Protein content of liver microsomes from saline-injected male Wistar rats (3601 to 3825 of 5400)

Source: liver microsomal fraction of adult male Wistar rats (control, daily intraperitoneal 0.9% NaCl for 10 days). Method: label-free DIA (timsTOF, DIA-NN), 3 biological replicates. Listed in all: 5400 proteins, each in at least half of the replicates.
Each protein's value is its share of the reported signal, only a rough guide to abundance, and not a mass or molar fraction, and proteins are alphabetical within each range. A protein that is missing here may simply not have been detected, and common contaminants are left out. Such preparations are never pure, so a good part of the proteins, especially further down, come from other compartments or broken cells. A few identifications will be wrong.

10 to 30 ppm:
Ig-like domain-containing protein (A0ABK0L5I9); Ig-like domain-containing protein (A0ABK0L8V9); Ig-like domain-containing protein (A0ABK0LEF5); Ig-like domain-containing protein (A0ABK0LL63); Ig-like domain-containing protein (A0ABK0M5Q7); Ig-like domain-containing protein (A0ABK0M7D9); Ig-like domain-containing protein (AABR07065814.2) [F1LZ11]; Alpha/beta hydrolase domain-containing protein 17B (Abhd17b) [Q6AY17]; Aryl hydrocarbon receptor (Ahr) [P41738]; A-kinase anchor protein 8 (Akap8) [Q63014]; A-kinase anchoring protein 9 (Akap9) [F1LPB4]; AKT1 substrate 1 (Akt1s1) [A0A8I5ZRQ9]; Chitobiosyldiphosphodolichol beta-mannosyltransferase (Alg1) [D4A5S6]; Alkaline phosphatase, tissue-nonspecific isozyme (Alpl) [P08289]; Anaphase-promoting complex subunit 5 (Anapc5) [A1L1K3]; Angiopoietin-like 6 (Angptl6) [B2RYM1]; ANTXR cell adhesion molecule 2 (Antxr2) [Q00IM8]; Apolipoprotein L7b like 1 (Apol7bl1) [A0A0G2JW05]; Amyloid-beta precursor protein (App) [P08592]; ADP-ribosylation factor GTPase-activating protein 2 (Arfgap2) [Q3MID3]; Rho guanine nucleotide exchange factor 10-like protein (Arhgef10l) [M0R7W2]; Armadillo repeat-containing protein 10 (Armc10) [B1WBW4]; Phospholipid-transporting ATPase (Atp11b) [A0ABK0KX31]; ATPase 13A3 (Atp13a3) [A0A8I6AAY5]; Basal cell adhesion molecule (Bcam) [Q9ESS6]; Golgin-45 (Blzf1) [Q6AYB8].
Metalloendopeptidase (Bmp1) [F1M798]; Ribosome biogenesis protein BOP1 (Bop1) [Q562C2]; Protein BRICK1 (Brk1) [D3ZUP5]; Calcyclin-binding protein (Cacybp) [Q6AYK6]; Cysteine--tRNA ligase, cytoplasmic (Cars1) [A0A8I5Y9V4]; Calcium/calmodulin dependent serine protein kinase (Cask) [A0A0G2K2L8]; Vacuolar ATPase assembly protein VMA22 (Ccdc115) [B2GV96]; Coiled-coil domain-containing protein 93 (Ccdc93) [Q5BJT7]; Cyclin Y (Ccny) [A0A8I5ZU57]; T-cell surface glycoprotein CD4 (Cd4) [P05540]; H-2 class II histocompatibility antigen gamma chain (Cd74) [P10247]; CUGBP Elav-like family member 2 (Celf2) [Q792H5]; Cytosolic iron-sulfur assembly component 2A (Ciao2a) [A6J5H6]; Cytoskeleton-associated protein 4 (Ckap4) [D3ZH41]; Collagen alpha-5(VI) chain (Col6a5) [A0A0G2JTX7]; Ubiquinone biosynthesis protein COQ4 homolog, mitochondrial (Coq4) [Q4FZU1]; Coronin-1A (Coro1a) [Q91ZN1]; Carboxypeptidase N catalytic chain (Cpn1) [Q9EQV8]; Cleavage and polyadenylation specific factor 3 (Cpsf3) [A0A8I5ZTR8]; Neuferricin (Cyb5d2) [Q6AY62]; Cytochrome P450 4F22 (Cyp4f39) [A0A1W2Q6E6]; 25/26-hydroxycholesterol 7alpha-hydroxylase (Cyp7b1) [A0A0G2K4N5]; Drebrin-like protein (Dbnl) [Q9JHL4]; Probable ATP-dependent RNA helicase DDX27 (Ddx27) [B1H269]; Protein DEK (Dek) [Q6AXS3]; ATP-dependent RNA helicase DHX29 (Dhx29) [A0A8I6G8D3].
ATP-dependent RNA helicase DHX8 (Dhx8) [Q6TXG4]; Disco-interacting protein 2 homolog C (Dip2c) [A0ABK0M826]; DmX-like protein 1 (Dmxl1) [A0A8I5ZU67]; DnaJ heat shock protein family (Hsp40) member A4 (Dnaja4) [A0ABK0LA48]; DnaJ heat shock protein family (Hsp40) member B4 (Dnajb4) [Q5XIP0]; DnaJ homolog subfamily C member 16 (Dnajc16) [Q5FVM7]; Desmocollin 2 (Dsc2) [A0ABK0LEQ6]; E3 ubiquitin-protein ligase (Dtx3l) [D3Z8X6]; tRNA-dihydrouridine(47) synthase [NAD(P)(+)]-like (Dus3l) [Q3KRC5]; E2F-associated phosphoprotein (Eapp) [B5DF09]; alpha-1,2-Mannosidase (Edem2) [A0A8I6AA03]; Early endosome antigen 1 (Eea1) [A0A8I5ZV67]; Eukaryotic translation initiation factor 4 gamma, 3 (Eif4g3) [A0A0G2JY73]; Ig-like domain-containing protein (ENSRNOG00000062762) [A0A8I5Y5K0]; Ig-like domain-containing protein (ENSRNOG00000063148) [A0A8I6AEV5]; Ig-like domain-containing protein (ENSRNOG00000064789) [A0A8I6AHF2]; Importin subunit alpha (ENSRNOG00000069417) [A0A8I5ZR40]; ERI1 exoribonuclease family member 3 (Eri3) [A0A1B0GWR1]; Serine/threonine-protein kinase/endoribonuclease IRE1 (Ern1) [A0A0G2K2H4]; Exocyst complex component 2 (Exoc2) [O54921]; Exocyst complex component 4 (Exoc4) [Q62824]; Exosome complex component 10 (Exosc10) [D4A1X2]; Ribosomal RNA-processing protein 40 (Exosc3) [D3ZT51]; Exosome complex component MTR3 (Exosc6) [D3ZW38]; FAM20B, glycosaminoglycan xylosylkinase (Fam20b) [D3ZUZ4]; Fas-activated serine/threonine kinase (Fastk) [Q5XIG7].
F-box only protein 6 (Fbxo6) [Q923V4]; High affinity immunoglobulin epsilon receptor subunit gamma (Fcer1g) [P20411]; Frataxin, mitochondrial (Fxn) [M0RAK4]; UDP-glucose 4-epimerase (Gale) [P18645]; Sad1 and UNC84 domain containing 1 (Get4) [A0A8I6A965]; Glial fibrillary acidic protein (Gfap) [P47819]; heparosan-N-sulfate-glucuronate 5-epimerase (Glce) [D3ZIK0]; Golgi phosphoprotein 3 (Golph3) [Q9ERE4]; Glutathione peroxidase 3 (Gpx3) [P23764]; GRAM domain containing 4 (Gramd4) [F1LYJ8]; Growth factor receptor-bound protein 2 (Grb2) [P62994]; Gasdermin D (Gsdmd) [A0A8I6B2B6]; Glutathione S-transferase Mu 5 (Gstm5) [Q9Z1B2]; General transcription factor II-I (Gtf2i) [Q5U2Y1]; GTP-binding protein 1 (Gtpbp1) [D2XV59]; H1.10 linker histone (H1f10) [D3ZIX4]; Beta-hexosaminidase subunit alpha (Hexa) [Q641X3]; High mobility group nucleosome-binding domain-containing protein 5 (Hmgn5) [B4F777]; Hydroxysteroid dehydrogenase-like protein 2 (Hsdl2) [Q4V8F9]; Gamma-interferon-inducible lysosomal thiol reductase (Ifi30) [Q499T2]; Interleukin 6 receptor (Il6r) [A0ABK0LMW2]; Integrator complex subunit 11 (Ints11) [Q3MHC2]; Inositol hexakisphosphate kinase 1 (Ip6k1) [Q9ESM0]; IST1 homolog (Ist1) [Q568Z6]; Integrin subunit alpha 6 (Itga6) [A0A8I6AJE9]; Integrin subunit alpha L (Itgal) [A0A8I5ZT41].
Laminin subunit beta-1 (Lamb1) [A0A8I5ZQ25]; LEM domain nuclear envelope protein 2 (Lemd2) [A0ABK0LKT7]; Phospholysine phosphohistidine inorganic pyrophosphate phosphatase (Lhpp) [Q5I0D5]; Leucyl-cystinyl aminopeptidase (Lnpep) [P97629]; Zinc finger CCCH domain-containing protein 11A (LOC134485936) [A0ABK0LFX3]; Volume-regulated anion channel subunit LRRC8A (Lrrc8a) [Q4V8I7]; U6 snRNA-associated Sm-like protein LSm5 (Lsm5) [D3ZD76]; Acyl-protein thioesterase 2 (Lypla2) [Q9QYL8]; Mitogen-activated protein kinase 9 (Mapk9) [P49186]; Microtubule-associated protein RP/EB family member 1 (Mapre1) [Q66HR2]; Methylmalonyl CoA epimerase (Mcee) [A0A8I6AMQ5]; Induced myeloid leukemia cell differentiation protein Mcl-1 homolog (Mcl1) [Q9Z1P3]; Malignant T-cell-amplified sequence 1 (Mcts1) [Q4G009]; Mediator complex subunit 12 (Med12) [A0A096MKF8]; RNA methyltransferase (Mepce) [G3V656]; Migration and invasion enhancer 1 (Mien1) [D3ZSU7]; Protein MON2 homolog (Mon2) [D3ZCG3]; Mitochondrial ribosomal protein S11 (Mrps11) [D4A040]; Mitochondrial carrier homolog 1 (Mtch1) [A0A1W2Q6G8]; Phosphatidylinositol-3,5-bisphosphate 3-phosphatase MTMR3 (Mtmr3) [Q5PQT2]; Diphosphomevalonate decarboxylase (Mvd) [Q62967]; Unconventional myosin-Ie (Myo1e) [Q63356]; Unconventional myosin-VIIb (Myo7b) [A0A0G2K3A7]; N-acetyl-D-glucosamine kinase (Nagk) [P81799]; Cytoplasmic protein (Nck1) [B2RZ33]; Ribosome quality control complex subunit NEMF (Nemf) [A0A8I6A2E1].
Nuclear transcription factor, X-box binding-like 1 (Nfxl1) [A0ABK0L071]; E3 ubiquitin-protein ligase NHLRC1 (Nhlrc1) [Q6IMG5]; NHL repeat containing 3 (Nhlrc3) [D4A2F6]; NF-kappa-B-repressing factor (Nkrf) [A0A0U1RRZ3]; Nucleolar protein 11 (Nol11) [A0A0G2K1A9]; Nucleolar protein 6 (Nol6) [A0A0G2QC27]; Nucleolar MIF4G domain-containing protein 1 (Nom1) [A0A8I6AUC8]; U8 snoRNA-decapping enzyme (Nudt16) [G3V7P6]; Nudix hydrolase 7 (Nudt7) [A0A1W2Q6B7]; Nucleoporin 205 (Nup205) [A0A8I5ZJ67]; Oxysterol-binding protein (Osbpl11) [A6IRL8]; ubiquitinyl hydrolase 1 (Otud4) [A0ABK0LA32]; Pro-apoptotic WT1 regulator (Pawr) [A0A8I6A135]; Peroxisomal biogenesis factor 3 (Pex3) [Q9JJK4]; Prefoldin subunit 6 (Pfdn6) [Q6MGC4]; Phosphorylated adapter RNA export protein (Phax) [Q63068]; Phosphatidylinositol 4-kinase alpha (Pi4ka) [O08662]; GPI alpha-1,4-mannosyltransferase I, catalytic subunit (Pigm) [Q9EQY6]; Phospholipid transfer protein (Pltp) [E9PSP1]; Pyridoxine-5'-phosphate oxidase (Pnpo) [O88794]; DNA-directed RNA polymerases I, II, and III subunit RPABC3 (Polr2h) [G3V678]; POP1 homolog, ribonuclease P/MRP subunit (Pop1) [A0A0G2K4R5]; Protein phosphatase 1 regulatory subunit 21 (Ppp1r21) [A0A8I6B588]; Protein phosphatase 6, regulatory subunit 1 (Ppp6r1) [A0ABK0LTU6]; Major prion protein (Prnp) [P13852]; Focal adhesion kinase 1 (Ptk2) [O35346].
Pumilio homolog 1 (Pum1) [A0A8I6ALJ5]; Pseudouridylate synthase 7 homolog (Pus7) [A0A8I5ZQ13]; Ras-related protein Rab-3A (Rab3a) [P63012]; Rab3 GTPase-activating protein catalytic subunit (Rab3gap1) [A0A0G2JXA1]; Ras-related protein Rap-2b (Rap2b) [P61227]; Serine hydrolase RBBP9 (Rbbp9) [O88350]; RING-type E3 ubiquitin transferase (Rc3h1) [A0A8I5ZR20]; RCC1 and BTB domain-containing protein 2 (Rcbtb2) [Q6P798]; Rhomboid-related protein 4 (Rhbdd1) [Q4V8F3]; non-specific serine/threonine protein kinase (Riok2) [A6KB61]; Ring finger protein 149 (Rnf149) [A0A8I6AS25]; Ro60, Y RNA binding protein (Ro60) [A0ABK0LK12]; Ig-like domain-containing protein (RT1-CE5) [A0ABK0KVW4]; RNA 3'-terminal phosphate cyclase (Rtca) [F6PU86]; Deoxynucleoside triphosphate triphosphohydrolase SAMHD1 (Samhd1) [A0A8I6A3V5]; Serine--tRNA ligase, cytoplasmic (Sars1) [A0A0G2JZG7]; L-serine dehydratase/L-threonine deaminase (Sds) [P09367]; Splicing factor 3A subunit 2 (Sf3a2) [Q6AXT8]; Splicing factor 3a, subunit 3 (Sf3a3) [Q4KLI7]; Solute carrier family 15 member 4 (Slc15a4) [O09014]; Solute carrier family 16, member 4 (Slc16a4) [A0ABK0LF38]; Mitochondrial adenyl nucleotide antiporter SLC25A23 (Slc25a23) [M0R4V4]; Solute carrier family 41 member (Slc41a2) [A0ABK0KXK2]; Sodium/hydrogen exchanger 9 (Slc9a9) [D4A7H1]; Solute carrier organic anion transporter family member 2B1 (Slco2b1) [Q9JHI3]; Mothers against decapentaplegic homolog 1 (Smad1) [P97588].
Structural maintenance of chromosomes protein 1A (Smc1a) [Q9Z1M9]; SPARC related modular calcium binding 1 (Smoc1) [A0A8I6A4M6]; Sorting nexin 9 (Snx9) [A0A8I6A3C7]; Maspardin (Spg21) [A0A8I6GKW0]; Mitochondrial inner membrane m-AAA protease component paraplegin (Spg7) [Q7TT47]; SPRY domain-containing protein 4 (Spryd4) [Q4FZT8]; S1 RNA binding domain 1 (Srbd1) [A0ABK0KYA3]; Sterol regulatory element-binding protein 2 (Srebf2) [Q3T1I5]; Signal recognition particle 9 kDa protein (Srp9) [D4A511]; CMP-N-acetylneuraminate-beta-1,4-galactoside alpha-2,3-sialyltransferase (St3gal3) [Q02734]; TAF6-like RNA polymerase II p300/CBP-associated factor-associated factor 65 kDa subunit 6L (Taf6l) [B5DF37]; TBC1 domain family member 9B (Tbc1d9b) [A0A8I6AWL8]; Thromboxane-A synthase (Tbxas1) [P49430]; Terminal nucleotidyltransferase 4B (Tent4b) [A0A8I6G9A0]; Tubulointerstitial nephritis antigen-like (Tinagl1) [Q9EQT5]; Transmembrane and coiled-coil domain family 3 (Tmcc3) [D3ZLE2]; BOS complex subunit TMEM147 (Tmem147) [Q2TA63]; Transmembrane protein 160 (Tmem160) [A0ABK0LXL8]; Trafficking protein particle complex subunit 11 (Trappc11) [A0A0G2K1K5]; Trafficking protein particle complex subunit (Trappc4) [A0A0G2JSL2]; Tripartite motif-containing protein 26 (Trim26) [P62603]; Tetratricopeptide repeat domain 13 (Ttc13) [A0A8I5YBY2]; Thioredoxin, mitochondrial (Txn2) [P97615]; Thioredoxin domain containing 11 (Txndc11) [B2RYB1]; UDP-N-acetylglucosamine pyrophosphorylase 1 (Uap1) [A0ABK0L3U3]; Ubiquitin-protein ligase E3C (Ube3c) [A0A1B0GWW0].
E3 ubiquitin-protein ligase (Ubr2) [A0A8I5YBG5]; U3 small nucleolar RNA-associated protein 18 homolog (Utp18) [A0A8I5ZPJ9]; UTP23, small subunit processome component (Utp23) [A0ABZ3NNK7]; UDP-glucuronic acid decarboxylase 1 (Uxs1) [Q5PQX0]; Vacuole membrane protein 1 (Vmp1) [Q91ZQ0]; VPS33A core subunit of CORVET and HOPS complexes (Vps33a) [A0ABK0LK06]; WASH complex subunit 1 (Washc1) [B2RYF7]; WASH complex subunit 2 (Washc2) [Q80X08]; WD repeat domain 3 (Wdr3) [D4A106]; WD repeat domain 43 (Wdr43) [A0ABK0M8K2]; WD repeat domain 59 (Wdr59) [A0A8I6G9F8]; E3 ubiquitin-protein ligase (Wwp2) [A0A8I6ADN0]; 5'-3' exoribonuclease (Xrn2) [A0A8I5ZUU8]; Synaptobrevin homolog YKT6 (Ykt6) [Q5EGY4]; Zinc finger protein 512 (Zfp512) [A0A8I6A0X6]; Zinc finger protein 592 (Zfp592) [D3ZJG8]; Zinc finger FYVE domain-containing protein 1 (Zfyve1) [D4A3T4].